== Fjoh_4728, AMP-dependent synthetase and ligase in Flavobacterium johnsoniae ==

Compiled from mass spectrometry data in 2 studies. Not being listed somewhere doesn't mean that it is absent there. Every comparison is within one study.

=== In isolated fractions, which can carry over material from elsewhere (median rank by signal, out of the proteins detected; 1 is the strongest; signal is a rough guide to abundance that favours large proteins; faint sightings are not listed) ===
• cultured cells, membranes [rank 150 of 1700 (2 studies, 120 to 180)]
• cultured cells, soluble fraction [rank 260 of 2400 (1 study)]
• cultured cells, culture medium [rank 320 of 1200 (1 study)]